# Mus musculus Borcs5, BLOC-1-related complex subunit 5

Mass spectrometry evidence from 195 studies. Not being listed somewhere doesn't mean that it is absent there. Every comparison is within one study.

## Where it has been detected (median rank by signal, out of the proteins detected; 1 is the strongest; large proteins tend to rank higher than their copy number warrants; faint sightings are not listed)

mini-oocytes — no. 1300 of 6000 (1 study)
neural progenitor cells — no. 1700 of 6300 (1 study)
muscle stem cells — no. 2000 of 6900 (1 study)
peritoneal macrophages — no. 2000 of 6800 (1 study)
astrocytes — no. 2100 of 6800 (2 studies)
midbrain — no. 1800 of 5100 (1 study)
cortex — no. 2200 of 6700 (1 study)
glomeruli — no. 2800 of 9700 (1 study)
full-grown oocytes — no. 1900 of 4200 (1 study)
frontal cortex — no. 2300 of 5400 (2 studies, 1800 to 2700)
splenic red pulp macrophages — no. 2500 of 6400 (1 study)
skeletal muscle — no. 2000 of 3800 (5 studies, 1700 to 4200)
testis — no. 2800 of 7800 (4 studies, 300 to 4100)
quadriceps muscle — no. 2300 of 4700 (2 studies)
hypothalamus — no. 2800 of 6700 (4 studies, 2200 to 3600)
corpus callosum — no. 2300 of 4500 (1 study)
gastrocnemius muscle — no. 2400 of 4700 (2 studies, 2200 to 2600)
hippocampal neurons — no. 3000 of 7300 (2 studies, 2400 to 3700)
cultured hippocampal neurons — no. 2400 of 4400 (1 study)
peripheral nerve — no. 2000 of 2900 (1 study)
cortical neurons — no. 3000 of 6500 (4 studies, 2100 to 3600)
pancreatic islets — no. 3400 of 8400 (3 studies, 3200 to 5600)
retina — no. 2800 of 5800 (3 studies, 2000 to 3100)
hippocampus — no. 2900 of 5800 (15 studies, middle half 2600 to 3500)
soleus muscle — no. 2600 of 4700 (2 studies, 2300 to 2800)
spermatocytes — no. 3100 of 7000 (1 study)
cerebellum — no. 3100 of 6900 (3 studies, 2800 to 3700)
microglia — no. 3000 of 6100 (6 studies, 1700 to 4100)
round spermatids — no. 3000 of 6100 (2 studies)
striatum — no. 3000 of 6100 (4 studies, 1900 to 4200)
brain endothelial cells — no. 3300 of 7200 (1 study)
stomach — no. 3200 of 7100 (1 study)
brain — no. 3200 of 6700 (18 studies, middle half 2800 to 3600)
cultured microglia — no. 3300 of 7000 (1 study)
peritoneal exudate cells — no. 2700 of 4700 (1 study)
hepatoma cells — no. 3700 of 8600 (1 study)
subcutaneous white adipose tissue — no. 3400 of 7100 (2 studies, 3000 to 3700)
forebrain — no. 3500 of 7600 (1 study)
prefrontal cortex — no. 3200 of 6200 (3 studies, 3100 to 3900)
large intestine — no. 3500 of 7300 (1 study)
gonadal adipose tissue — no. 3300 of 6400 (1 study)
pancreas — no. 3500 of 7400 (2 studies, 3500 to 3600)
hepatocytes — no. 3000 of 5300 (2 studies, 2600 to 3400)
B cells — no. 3400 of 6800 (2 studies, 3100 to 3800)
activated B cells — no. 3700 of 7800 (2 studies, 3000 to 4400)
sciatic nerve — no. 3400 of 6400 (5 studies, 2000 to 4200)
alveolar macrophages — no. 2700 of 4000 (1 study)
cardiomyocytes — no. 3300 of 5800 (2 studies, 3000 to 3500)
spleen — no. 3900 of 8300 (5 studies, 3200 to 5200)
heart left ventricle — no. 2800 of 4200 (1 study)
liver-recruited macrophages — no. 3000 of 4600 (1 study)
spleen B cells — no. 3400 of 5900 (2 studies, 3300 to 3500)
liver — no. 3600 of 6500 (22 studies, middle half 3300 to 4300)
lung fibroblasts — no. 3700 of 7100 (1 study)
heart — no. 3100 of 4900 (11 studies, middle half 2700 to 3500)
B16-F10 cells — no. 3900 of 7400 (1 study)
cerebral cortex — no. 3800 of 6900 (6 studies, 3300 to 4700)
right ventricle — no. 3300 of 5000 (2 studies, 3100 to 3400)
left ventricle — no. 3300 of 4900 (3 studies, 3100 to 3600)
dorsal root ganglion — no. 4100 of 7900 (3 studies, 2300 to 4300)
brown adipose tissue — no. 3600 of 6000 (2 studies, 3000 to 4200)
intestine — no. 4100 of 7800 (2 studies, 3700 to 4500)
left atrium — no. 3500 of 5500 (1 study)
liver sinusoidal endothelial cells — no. 3800 of 6500 (1 study)
spermatogonia — no. 4000 of 7300 (1 study)
CD4+ T cells — no. 4100 of 7500 (2 studies, 3200 to 5000)
glomerulus — no. 3800 of 6300 (3 studies, 3400 to 4900)
colon epithelial cells — no. 4000 of 6800 (1 study)
calvarial osteoblasts — no. 3400 of 4800 (1 study)
right atrium — no. 3600 of 5500 (1 study)
MIN6 cells — no. 4400 of 8300 (1 study)
neuroblastoma tumor — no. 4400 of 8200 (2 studies, 4400 to 4500)
B16 cells — no. 3700 of 5600 (1 study)
CD8+ T cells — no. 4200 of 7100 (4 studies, 3700 to 4600)
cardiac outflow tract — no. 4000 of 6200 (1 study)
mast cells — no. 4100 of 6600 (1 study)
neural retina — no. 3700 of 5300 (1 study)
lung — no. 4600 of 8200 (6 studies, 3000 to 5600)
IMG microglial cells — no. 4600 of 8100 (1 study)
bone marrow-derived macrophages — no. 4400 of 7200 (2 studies, 4200 to 4500)
fibroblasts — no. 4600 of 7900 (1 study)
Th2 cells — no. 4400 of 7200 (2 studies, 4200 to 4700)
embryonic fibroblasts — no. 4600 of 7700 (5 studies, 4300 to 6100)
kidney tubules — no. 4300 of 6600 (1 study)
gonadal white adipocytes — no. 4600 of 7600 (1 study)
thalamus — no. 5000 of 8800 (1 study)
intestinal epithelial cells — no. 4600 of 7300 (1 study)
embryo head — no. 4800 of 7400 (1 study)
cytotoxic T cells — no. 4600 of 6800 (2 studies, 4600 to 4700)
T cells — no. 4900 of 7400 (1 study)
embryonic stem cells — no. 5000 of 7700 (2 studies, 4800 to 5200)
BV-2 cells — no. 5300 of 8100 (1 study)
podocytes — no. 5000 of 7400 (1 study)
kidney — no. 5200 of 7800 (4 studies, 4600 to 5600)
ovary — no. 5200 of 7900 (1 study)
primary neurons — no. 5900 of 9200 (1 study)
blood progenitor cells — no. 5600 of 8300 (1 study)

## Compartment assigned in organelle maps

lysosome — E14TG2a cells

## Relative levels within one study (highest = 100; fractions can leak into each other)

brain 100, liver 55, kidney 50
skeletal muscle 100, brain 78, heart 70, stomach 49, down to liver 29
dorsal spinal cord 100, sciatic nerve 42, dorsal root ganglion 34, paw skin 17

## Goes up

hepatocyte-specific Atg7 knockout vs control — cytoplasmic fraction of livers from 3-month-old C57BL/6 mice — 2.7-fold
hepatocyte Atg7 knockout with p62 S351A vs control — cytoplasmic fraction of livers from 3-month-old C57BL/6 mice — 2.3-fold
hepatocyte Atg7 knockout with p62 T352A vs control — cytoplasmic fraction of livers from 3-month-old C57BL/6 mice — 1.9-fold
4F mini-oocytes (day 21) vs in vivo fully grown oocytes — oocyte-like cells (mini-oocytes) induced in culture from mouse embryonic stem cells vs fully grown oocytes collected from ovaries of mice — 2.2-fold (n=3)
8F mini-oocytes (day 21) vs in vivo fully grown oocytes — oocyte-like cells (mini-oocytes) induced in culture from mouse embryonic stem cells vs fully grown oocytes collected from ovaries of mice — 2.1-fold (n=3)

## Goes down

anti-CD40 + IL-4 (40 h) vs naive — B cells purified from lymph nodes of adult C57BL/6 mice — 1.9-fold (n=3)
anti-IgM (40 h) vs naive — B cells purified from lymph nodes of adult C57BL/6 mice — 2.3-fold (n=3)
anti-IgM + anti-CD40 (40 h) vs naive — B cells purified from lymph nodes of adult C57BL/6 mice — 2.3-fold (n=3)
anti-IgM + anti-CD40 + IL-4 (40 h) vs naive — B cells purified from lymph nodes of adult C57BL/6 mice — 2.4-fold (n=3)
anti-IgM + IL-4 (40 h) vs naive — B cells purified from lymph nodes of adult C57BL/6 mice — 2.7-fold (n=3)
GATA-2 -77 enhancer mutant vs wild type — FACS-sorted blood progenitor cells from mice — 1.6-fold (n=3)
wild-type C. rodentium-attached cells (6 dpi) vs uninfected — EpCAM+ colonic epithelial cells sorted from distal colon of C57BL/6 mice — 1.5-fold (n=3)
CRM12 C. rodentium-attached cells (6 dpi) vs uninfected — EpCAM+ colonic epithelial cells sorted from distal colon of C57BL/6 mice — 1.3-fold (n=3)
low arginine vs normal arginine medium, both with GCN2iB — mouse MBEC4 brain microvascular endothelial cells — 1.7-fold (n=3)
APP NL-G-F knock-in vs wild type, 12 months old — CD11b-positive microglia isolated from cerebrum of mice — 1.8-fold (n=3)

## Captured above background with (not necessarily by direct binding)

astrocyte TurboID pull-down vs tdTomato control pull-down, both PBS-injected — streptavidin pull-downs of biotinylated proteins from cortex of adult mice with astrocyte-specific AAV expression — 3.3-fold (n=3)
astrocyte TurboID pull-down vs tdTomato control pull-down, both LPS-injected — streptavidin pull-downs of biotinylated proteins from cortex of adult mice with astrocyte-specific AAV expression — 7.7-fold (n=3)
LysoTag lysosome IP vs mock IP, wild-type VPS35 — anti-HA pull-downs from immortalized mouse embryonic fibroblasts — 16-fold (n=6)
LysoTag lysosome IP vs mock IP, VPS35 D620N — anti-HA pull-downs from immortalized mouse embryonic fibroblasts — 26-fold (n=6)
LysoTag lysosome IP vs mock IP — anti-HA pull-downs from homozygous VPS35 D620N knock-in mouse embryonic fibroblasts — 10-fold (n=6)
TMEM192-3xHA Lyso-IP vs TMEM192-2xFlag control IP — lysosomal immunoprecipitates from doxycycline-inducible Cas9 mouse embryonic fibroblasts expressing TMEM192 tags — 2.2-fold (n=4)
LysoTag (L+) lysosome IP vs control (L-) IP — lysosome immunoprecipitates from liver of adult mice — 56-fold (n=3)
TMEM192-3xHA anti-HA LysoIP vs untagged background, cells without human APOE — anti-HA lysosome immunoprecipitates from mouse Neuro-2a neuroblastoma cells — 38-fold (n=3)
TMEM192-3xHA anti-HA LysoIP vs untagged background, cells expressing human APOE3 — anti-HA lysosome immunoprecipitates from mouse Neuro-2a neuroblastoma cells — 120-fold (n=3)
TMEM192-3xHA anti-HA LysoIP vs untagged background, cells expressing human APOE4 — anti-HA lysosome immunoprecipitates from mouse Neuro-2a neuroblastoma cells — 63-fold (n=3)

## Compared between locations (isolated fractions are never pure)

dorsal spinal cord vs dorsal root ganglia — Mus musculus — 3-fold higher (n=6)
kidney vs brain — Mus musculus — 2-fold lower (n=2)
liver vs brain — Mus musculus — 1.8-fold lower (n=2)
nucleus vs whole cell input — mouse neural stem cells — 1.8-fold lower (n=4)
nucleus vs cytosol — mouse neural stem cells — 1.7-fold lower (n=4)
sorted mast cells vs total peritoneal exudate cells — Mus musculus — 1.6-fold lower (n=6)
pDC vs cDC1 — Mus musculus — 1.8-fold higher (n=4)

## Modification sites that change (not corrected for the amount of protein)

S75 phosphorylation (Q9D920): antimycin A vs untreated, both insulin-stimulated — mouse 3T3-L1 adipocytes differentiated in culture — 2-fold lower (n=4)
S75 phosphorylation (Q969J3): 4OHT induction of cRAF-ErT2 (2 h) vs non-induced, both with DMSO — Erk1-knockout, Erk2-null mouse embryonic stem cells expressing analogue-sensitive Erk2 Q103A and inducible cRAF-ErT2 — 2.3-fold higher (n=3)